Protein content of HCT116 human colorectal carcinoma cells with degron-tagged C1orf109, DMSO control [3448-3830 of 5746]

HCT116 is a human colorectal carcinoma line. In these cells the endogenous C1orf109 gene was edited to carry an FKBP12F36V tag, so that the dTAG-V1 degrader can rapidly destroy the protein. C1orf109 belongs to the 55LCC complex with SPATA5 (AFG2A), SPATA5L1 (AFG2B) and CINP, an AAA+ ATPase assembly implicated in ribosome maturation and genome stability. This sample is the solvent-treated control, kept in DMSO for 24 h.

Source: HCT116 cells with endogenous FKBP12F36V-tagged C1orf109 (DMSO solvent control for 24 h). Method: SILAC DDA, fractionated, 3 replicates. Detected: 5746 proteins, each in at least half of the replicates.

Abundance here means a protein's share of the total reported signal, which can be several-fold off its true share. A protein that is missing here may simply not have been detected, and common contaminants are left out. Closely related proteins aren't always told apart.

3448. CHMP2A [O43633] — 13 ppm
3449. BLOC1S2 [Q6QNY1] — 13 ppm
3450. ERCC2 [P18074] — 13 ppm
3451. ANKMY2 [Q8IV38] — 13 ppm
3452. MRPL21 [Q7Z2W9] — 13 ppm
3453. MAFK [O60675] — 13 ppm
3454. RPUSD2 [Q8IZ73] — 13 ppm
3455. HMCES [Q96FZ2] — 13 ppm
3456. SLC4A2 [P04920] — 13 ppm
3457. BBC3 [Q9BXH1] — 13 ppm
3458. CCDC43 [Q96MW1] — 13 ppm
3459. EHMT2 [Q96KQ7] — 13 ppm
3460. FAH [P16930] — 13 ppm
3461. GNG7 [O60262] — 13 ppm
3462. TMEM209 [Q96SK2] — 13 ppm
3463. CUL4A [Q13619] — 13 ppm
3464. GAN [Q9H2C0] — 13 ppm
3465. INIP [Q9NRY2] — 13 ppm
3466. TGM2 [P21980] — 13 ppm
3467. TPMT [P51580] — 13 ppm
3468. GLMN [Q92990] — 13 ppm
3469. TSSC4 [Q9Y5U2] — 13 ppm
3470. ABRAXAS2 [Q15018] — 13 ppm
3471. OSBPL10 [Q9BXB5] — 13 ppm
3472. METTL13 [Q8N6R0] — 13 ppm
3473. ETNK1 [Q9HBU6] — 13 ppm
3474. AAR2 [Q9Y312] — 13 ppm
3475. MED23 [Q9ULK4] — 13 ppm
3476. VPS51 [Q9UID3] — 13 ppm
3477. GNAI3 [P08754] — 13 ppm
3478. GLA [P06280] — 13 ppm
3479. SUZ12 [Q15022] — 13 ppm
3480. SLCO4A1 [Q96BD0] — 13 ppm
3481. CLDN3 [O15551] — 13 ppm
3482. RCOR1 [Q9UKL0] — 13 ppm
3483. PKN1 [Q16512] — 13 ppm
3484. DCTD [P32321] — 13 ppm
3485. SLC20A1 [Q8WUM9] — 13 ppm
3486. IMP4 [Q96G21] — 13 ppm
3487. MRPL20 [Q9BYC9] — 13 ppm
3488. NAGK [Q9UJ70] — 13 ppm
3489. GRPEL2 [Q8TAA5] — 13 ppm
3490. NOA1 [Q8NC60] — 13 ppm
3491. WASHC4 [Q2M389] — 13 ppm
3492. MAPK3 [P27361] — 12 ppm
3493. DDX49 [Q9Y6V7] — 12 ppm
3494. CAMSAP2 [Q08AD1] — 12 ppm
3495. SELENOS [Q9BQE4] — 12 ppm
3496. ZFPL1 [O95159] — 12 ppm
3497. PHAF1 [Q9BSU1] — 12 ppm
3498. ABHD12 [Q8N2K0] — 12 ppm
3499. CLEC3B [P05452] — 12 ppm
3500. GPALPP1 [Q8IXQ4] — 12 ppm
3501. CYP51A1 [Q16850] — 12 ppm
3502. RRM1 [P23921] — 12 ppm
3503. STX17 [P56962] — 12 ppm
3504. MBD3 [O95983] — 12 ppm
3505. RPTOR [Q8N122] — 12 ppm
3506. SNX18 [Q96RF0] — 12 ppm
3507. MAPRE3 [Q9UPY8] — 12 ppm
3508. ELOVL1 [Q9BW60] — 12 ppm
3509. NCBP2 [P52298] — 12 ppm
3510. CDC40 [O60508] — 12 ppm
3511. MTERF4 [Q7Z6M4] — 12 ppm
3512. C6orf132 [Q5T0Z8] — 12 ppm
3513. GUF1 [Q8N442] — 12 ppm
3514. ABR [Q12979] — 12 ppm
3515. ASCC2 [Q9H1I8] — 12 ppm
3516. PIKFYVE [Q9Y2I7] — 12 ppm
3517. WDHD1 [O75717] — 12 ppm
3518. FANCI [Q9NVI1] — 12 ppm
3519. MED16 [Q9Y2X0] — 12 ppm
3520. RBM7 [Q9Y580] — 12 ppm
3521. ATG3 [Q9NT62] — 12 ppm
3522. EMC6 [Q9BV81] — 12 ppm
3523. RBMXL1 [Q96E39] — 12 ppm
3524. LANCL1 [O43813] — 12 ppm
3525. DUSP3 [P51452] — 12 ppm
3526. MAPKAPK3 [Q16644] — 12 ppm
3527. ENY2 [Q9NPA8] — 12 ppm
3528. PLD2 [O14939] — 12 ppm
3529. CHPF [Q8IZ52] — 12 ppm
3530. C9orf78 [Q9NZ63] — 12 ppm
3531. AIF1L [Q9BQI0] — 12 ppm
3532. TAF4 [O00268] — 12 ppm
3533. CARMIL2 [Q6F5E8] — 12 ppm
3534. TAF9 [Q16594] — 12 ppm
3535. SMIM12 [Q96EX1] — 12 ppm
3536. ISCA2 [Q86U28] — 12 ppm
3537. UQCC1 [Q9NVA1] — 12 ppm
3538. ANKS1A [Q92625] — 12 ppm
3539. EIF2B3 [Q9NR50] — 12 ppm
3540. RPP40 [O75818] — 12 ppm
3541. GPX8 [Q8TED1] — 12 ppm
3542. EI24 [O14681] — 12 ppm
3543. UPF3B [Q9BZI7] — 12 ppm
3544. SMURF2 [Q9HAU4] — 12 ppm
3545. CFAP20 [Q9Y6A4] — 12 ppm
3546. SLC27A2 [O14975] — 12 ppm
3547. CUSTOS [Q96C57] — 12 ppm
3548. HABP4 [Q5JVS0] — 12 ppm
3549. RHOT1 [Q8IXI2] — 12 ppm
3550. VPS33B [Q9H267] — 12 ppm
3551. DNAJC17 [Q9NVM6] — 12 ppm
3552. GATB [O75879] — 12 ppm
3553. ARHGEF10 [O15013] — 12 ppm
3554. CHCHD4 [Q8N4Q1] — 12 ppm
3555. CCDC90B [Q9GZT6] — 12 ppm
3556. GOLT1B [Q9Y3E0] — 12 ppm
3557. NUDT1 [P36639] — 12 ppm
3558. SRP19 [P09132] — 12 ppm
3559. H1-6 [P22492] — 12 ppm
3560. OTULIN [Q96BN8] — 12 ppm
3561. POLD1 [P28340] — 12 ppm
3562. NR2F2/NR2F1 [P24468] — 12 ppm
3563. GOLGA7 [Q7Z5G4] — 12 ppm
3564. OTUD4 [Q01804] — 12 ppm
3565. OPLAH [O14841] — 12 ppm
3566. RELCH [Q9P260] — 12 ppm
3567. RAB11A [P62491] — 12 ppm
3568. CHCHD1 [Q96BP2] — 12 ppm
3569. SRFBP1 [Q8NEF9] — 12 ppm
3570. POLR2D [O15514] — 12 ppm
3571. SLFN5 [Q08AF3] — 12 ppm
3572. CBR4 [Q8N4T8] — 12 ppm
3573. SLC35B2 [Q8TB61] — 12 ppm
3574. PARD6B [Q9BYG5] — 12 ppm
3575. RAB8B [Q92930] — 12 ppm
3576. DHFR [P00374] — 12 ppm
3577. ELMOD2 [Q8IZ81] — 12 ppm
3578. MLST8 [Q9BVC4] — 12 ppm
3579. BCS1L [Q9Y276] — 12 ppm
3580. LANCL2 [Q9NS86] — 12 ppm
3581. HEATR3 [Q7Z4Q2] — 12 ppm
3582. SYNRG [Q9UMZ2] — 12 ppm
3583. MAN1A1 [P33908] — 12 ppm
3584. NDUFV3 [P56181] — 12 ppm
3585. CLIP2 [Q9UDT6] — 12 ppm
3586. C12orf57 [Q99622] — 12 ppm
3587. POLE3 [Q9NRF9] — 12 ppm
3588. TICAM1 [Q8IUC6] — 12 ppm
3589. DCTN4 [Q9UJW0] — 12 ppm
3590. DCTN6 [O00399] — 11 ppm
3591. RAP1A [P62834] — 11 ppm
3592. THAP12 [O43422] — 11 ppm
3593. RNF2 [Q99496] — 11 ppm
3594. ALG1 [Q9BT22] — 11 ppm
3595. SP1 [P08047] — 11 ppm
3596. PPM1B [O75688] — 11 ppm
3597. SLC39A6 [Q13433] — 11 ppm
3598. LRSAM1 [Q6UWE0] — 11 ppm
3599. MPDU1 [O75352] — 11 ppm
3600. CDK5RAP1 [Q96SZ6] — 11 ppm
3601. DCTN3 [O75935] — 11 ppm
3602. NOL8 [Q76FK4] — 11 ppm
3603. RIN1 [Q13671] — 11 ppm
3604. ITSN2 [Q9NZM3] — 11 ppm
3605. CASP3 [P42574] — 11 ppm
3606. SH3BP4 [Q9P0V3] — 11 ppm
3607. RB1 [P06400] — 11 ppm
3608. PQBP1 [O60828] — 11 ppm
3609. INTS12 [Q96CB8] — 11 ppm
3610. SBNO1 [A3KN83] — 11 ppm
3611. NDUFA3 [O95167] — 11 ppm
3612. PSEN1 [P49768] — 11 ppm
3613. MRE11 [P49959] — 11 ppm
3614. MARS2 [Q96GW9] — 11 ppm
3615. HDHD2 [Q9H0R4] — 11 ppm
3616. CPPED1 [Q9BRF8] — 11 ppm
3617. ZCCHC7 [Q8N3Z6] — 11 ppm
3618. DCAF16 [Q9NXF7] — 11 ppm
3619. UXS1 [Q8NBZ7] — 11 ppm
3620. BCAR1 [P56945] — 11 ppm
3621. TRIP4 [Q15650] — 11 ppm
3622. SGPP1 [Q9BX95] — 11 ppm
3623. POU2F1/POU2F3 [P14859] — 11 ppm
3624. GUK1 [Q16774] — 11 ppm
3625. KIN [O60870] — 11 ppm
3626. ADPGK [Q9BRR6] — 11 ppm
3627. ANLN [Q9NQW6] — 11 ppm
3628. GTPBP3 [Q969Y2] — 11 ppm
3629. YTHDC2 [Q9H6S0] — 11 ppm
3630. CCDC22 [O60826] — 11 ppm
3631. RIGI [O95786] — 11 ppm
3632. METTL14 [Q9HCE5] — 11 ppm
3633. RGPD5/RGPD8 [Q99666] — 11 ppm
3634. ZNF48 [Q96MX3] — 11 ppm
3635. GATD1 [Q8NB37] — 11 ppm
3636. SMARCA1 [P28370] — 11 ppm
3637. ADI1 [Q9BV57] — 11 ppm
3638. ZNF787 [Q6DD87] — 11 ppm
3639. TAB1 [Q15750] — 11 ppm
3640. ARL8B [Q9NVJ2] — 11 ppm
3641. RABEP2 [Q9H5N1] — 11 ppm
3642. RIPK1 [Q13546] — 11 ppm
3643. YIPF3 [Q9GZM5] — 11 ppm
3644. RABGGTB [P53611] — 11 ppm
3645. PSME3IP1 [Q9GZU8] — 11 ppm
3646. PTGES [O14684] — 11 ppm
3647. PANK4 [Q9NVE7] — 11 ppm
3648. YBEY [P58557] — 11 ppm
3649. COG7 [P83436] — 11 ppm
3650. CDC123 [O75794] — 11 ppm
3651. CNOT10 [Q9H9A5] — 11 ppm
3652. CLASP2 [O75122] — 11 ppm
3653. RSRC2 [Q7L4I2] — 11 ppm
3654. TENT4B [Q8NDF8] — 11 ppm
3655. PPP1R12C [Q9BZL4] — 11 ppm
3656. PRKAG1 [P54619] — 11 ppm
3657. LSM14B [Q9BX40] — 11 ppm
3658. HOOK2 [Q96ED9] — 11 ppm
3659. GTF3C5 [Q9Y5Q8] — 11 ppm
3660. SMTN [P53814] — 11 ppm
3661. NECAP2 [Q9NVZ3] — 11 ppm
3662. CCDC93 [Q567U6] — 11 ppm
3663. PDXP [Q96GD0] — 11 ppm
3664. DNAJC16 [Q9Y2G8] — 11 ppm
3665. GGA3 [Q9NZ52] — 11 ppm
3666. CSK [P41240] — 11 ppm
3667. UBR2 [Q8IWV8] — 11 ppm
3668. DNAJB14 [Q8TBM8] — 11 ppm
3669. GSDMD [P57764] — 11 ppm
3670. TRAF2 [Q12933] — 11 ppm
3671. COMMD3-BMI1 [R4GMX3] — 11 ppm
3672. HERC4 [Q5GLZ8] — 11 ppm
3673. PDCD2L [Q9BRP1] — 11 ppm
3674. VSIR [Q9H7M9] — 11 ppm
3675. DPCD [Q9BVM2] — 11 ppm
3676. COMMD8 [Q9NX08] — 10 ppm
3677. SOX9 [P48436] — 10 ppm
3678. ZNF609 [O15014] — 10 ppm
3679. UCK2 [Q9BZX2] — 10 ppm
3680. RRP8 [O43159] — 10 ppm
3681. UBE2G1 [P62253] — 10 ppm
3682. MED6 [O75586] — 10 ppm
3683. PSMG2 [Q969U7] — 10 ppm
3684. EML3 [Q32P44] — 10 ppm
3685. SERF2 [P84101] — 10 ppm
3686. VAC14 [Q08AM6] — 10 ppm
3687. METTL16 [Q86W50] — 10 ppm
3688. CCNT2 [O60583] — 10 ppm
3689. VPS18 [Q9P253] — 10 ppm
3690. ARMC8 [Q8IUR7] — 10 ppm
3691. SULT1A1/SULT1A2 [P50225] — 10 ppm
3692. DPH1 [Q9BZG8] — 10 ppm
3693. ARHGEF18 [Q6ZSZ5] — 10 ppm
3694. INPPL1 [O15357] — 10 ppm
3695. PTAR1 [Q7Z6K3] — 10 ppm
3696. NT5DC3 [Q86UY8] — 10 ppm
3697. CCDC134 [Q9H6E4] — 10 ppm
3698. YIPF6 [Q96EC8] — 10 ppm
3699. ORMDL2/ORMDL1 [Q53FV1] — 10 ppm
3700. CHMP7 [Q8WUX9] — 10 ppm
3701. SIAE [Q9HAT2] — 10 ppm
3702. CYSTM1 [Q9H1C7] — 10 ppm
3703. NUP42 [O15504] — 10 ppm
3704. YIF1B [Q5BJH7] — 10 ppm
3705. QRSL1 [Q9H0R6] — 10 ppm
3706. SPOUT1 [Q5T280] — 10 ppm
3707. CDIPT [O14735] — 10 ppm
3708. MRPL42 [Q9Y6G3] — 10 ppm
3709. BOLA3 [Q53S33] — 10 ppm
3710. WASL [O00401] — 10 ppm
3711. ARHGAP4 [P98171] — 10 ppm
3712. TMEM201 [Q5SNT2] — 10 ppm
3713. RABL3 [Q5HYI8] — 10 ppm
3714. EIF1AD [Q8N9N8] — 10 ppm
3715. PNISR [Q8TF01] — 10 ppm
3716. CTTNBP2NL [Q9P2B4] — 10 ppm
3717. CA13 [Q8N1Q1] — 10 ppm
3718. KNOP1 [Q1ED39] — 10 ppm
3719. SLC39A11 [Q8N1S5] — 10 ppm
3720. DHX36 [Q9H2U1] — 10 ppm
3721. EMSY [Q7Z589] — 10 ppm
3722. RAB31 [Q13636] — 10 ppm
3723. MYO5C [Q9NQX4] — 10 ppm
3724. RAB12 [Q6IQ22] — 10 ppm
3725. CCDC144A/CCDC144CP [A2RUR9] — 10 ppm
3726. CYP24A1 [Q07973] — 10 ppm
3727. B4GALT5 [O43286] — 10 ppm
3728. BCAP29 [Q9UHQ4] — 10 ppm
3729. LMAN2L [Q9H0V9] — 10 ppm
3730. MBLAC2 [Q68D91] — 10 ppm
3731. TAF6 [P49848] — 10 ppm
3732. THEM6 [Q8WUY1] — 10 ppm
3733. SLC30A1 [Q9Y6M5] — 10 ppm
3734. JCAD [Q9P266] — 9.9 ppm
3735. PATJ [Q8NI35] — 9.9 ppm
3736. UBE2L6 [O14933] — 9.9 ppm
3737. FBXO30 [Q8TB52] — 9.9 ppm
3738. MMAB [Q96EY8] — 9.9 ppm
3739. RAB25 [P57735] — 9.9 ppm
3740. HID1 [Q8IV36] — 9.9 ppm
3741. KCMF1 [Q9P0J7] — 9.9 ppm
3742. ACSF2 [Q96CM8] — 9.9 ppm
3743. SLC20A2 [Q08357] — 9.9 ppm
3744. MAP2 [P11137] — 9.9 ppm
3745. VAMP7 [P51809] — 9.9 ppm
3746. STEEP1 [Q9H5V9] — 9.8 ppm
3747. INTS7 [Q9NVH2] — 9.8 ppm
3748. MED8 [Q96G25] — 9.8 ppm
3749. MPHOSPH6 [Q99547] — 9.8 ppm
3750. C8orf33 [Q9H7E9] — 9.8 ppm
3751. HSD17B8 [Q92506] — 9.8 ppm
3752. DCUN1D3 [Q8IWE4] — 9.8 ppm
3753. CBLL1 [Q75N03] — 9.8 ppm
3754. DRG2 [P55039] — 9.8 ppm
3755. PRR14L [Q5THK1] — 9.8 ppm
3756. SELENOF [O60613] — 9.8 ppm
3757. EPS8 [Q12929] — 9.8 ppm
3758. ARHGAP26 [Q9UNA1] — 9.8 ppm
3759. HINT3 [Q9NQE9] — 9.7 ppm
3760. CCDC59 [Q9P031] — 9.7 ppm
3761. PWP1 [Q13610] — 9.7 ppm
3762. INTS5 [Q6P9B9] — 9.7 ppm
3763. KIAA2013 [Q8IYS2] — 9.7 ppm
3764. ACADS [P16219] — 9.7 ppm
3765. GPX4 [P36969] — 9.7 ppm
3766. DIXDC1 [Q155Q3] — 9.7 ppm
3767. TNFRSF10B [O14763] — 9.7 ppm
3768. TENM3 [Q9P273] — 9.7 ppm
3769. CSRP2 [Q16527] — 9.7 ppm
3770. FRG1 [Q14331] — 9.7 ppm
3771. GNPNAT1 [Q96EK6] — 9.6 ppm
3772. LSM1 [O15116] — 9.6 ppm
3773. SCRIB [Q14160] — 9.6 ppm
3774. AMPD3 [Q01432] — 9.6 ppm
3775. DCAF8 [Q5TAQ9] — 9.6 ppm
3776. JUND [P17535] — 9.6 ppm
3777. NCDN [Q9UBB6] — 9.6 ppm
3778. TLK2 [Q86UE8] — 9.6 ppm
3779. CACTIN [Q8WUQ7] — 9.5 ppm
3780. GHITM [Q9H3K2] — 9.5 ppm
3781. TOM1 [O60784] — 9.5 ppm
3782. CCNH [P51946] — 9.5 ppm
3783. NDUFAF7 [Q7L592] — 9.5 ppm
3784. MEPCE [Q7L2J0] — 9.5 ppm
3785. TRMT61A [Q96FX7] — 9.5 ppm
3786. SIRT5 [Q9NXA8] — 9.5 ppm
3787. ZMYND8 [Q9ULU4] — 9.5 ppm
3788. PRMT3 [O60678] — 9.5 ppm
3789. TTC9C [Q8N5M4] — 9.5 ppm
3790. VRK2 [Q86Y07] — 9.5 ppm
3791. SEPTIN6 [Q14141] — 9.5 ppm
3792. MON2 [Q7Z3U7] — 9.5 ppm
3793. MTO1 [Q9Y2Z2] — 9.5 ppm
3794. RSL24D1 [Q9UHA3] — 9.4 ppm
3795. PAPSS2 [O95340] — 9.4 ppm
3796. ERLEC1 [Q96DZ1] — 9.4 ppm
3797. UFSP2 [Q9NUQ7] — 9.4 ppm
3798. DVL2 [O14641] — 9.4 ppm
3799. KDM6B [O15054] — 9.4 ppm
3800. PPP1R21 [Q6ZMI0] — 9.4 ppm
3801. JAGN1 [Q8N5M9] — 9.4 ppm
3802. MALSU1 [Q96EH3] — 9.4 ppm
3803. POP4 [O95707] — 9.3 ppm
3804. C11orf54 [Q9H0W9] — 9.3 ppm
3805. NAA20 [P61599] — 9.3 ppm
3806. MICB [Q29980] — 9.3 ppm
3807. HSD17B7 [P56937] — 9.3 ppm
3808. STX10 [O60499] — 9.3 ppm
3809. WAC [Q9BTA9] — 9.3 ppm
3810. OSGEP [Q9NPF4] — 9.3 ppm
3811. WBP2 [Q969T9] — 9.3 ppm
3812. PRPF38A [Q8NAV1] — 9.2 ppm
3813. RNF31 [Q96EP0] — 9.2 ppm
3814. SMG8 [Q8ND04] — 9.2 ppm
3815. DHX33 [Q9H6R0] — 9.2 ppm
3816. IBA57 [Q5T440] — 9.2 ppm
3817. FRA10AC1 [Q70Z53] — 9.2 ppm
3818. GTF2A2 [P52657] — 9.2 ppm
3819. MIEN1 [Q9BRT3] — 9.2 ppm
3820. LRRC8A [Q8IWT6] — 9.2 ppm
3821. KIAA0319L [Q8IZA0] — 9.1 ppm
3822. KIF2C [Q99661] — 9.1 ppm
3823. SAR1B [Q9Y6B6] — 9.1 ppm
3824. GTPBP1 [O00178] — 9.1 ppm
3825. GPT2 [Q8TD30] — 9.1 ppm
3826. DVL1/DVL1P1 [O14640] — 9.1 ppm
3827. EPN1 [Q9Y6I3] — 9 ppm
3828. FIS1 [Q9Y3D6] — 9 ppm
3829. BIN3 [Q9NQY0] — 9 ppm
3830. RAB11FIP5 [Q9BXF6] — 9 ppm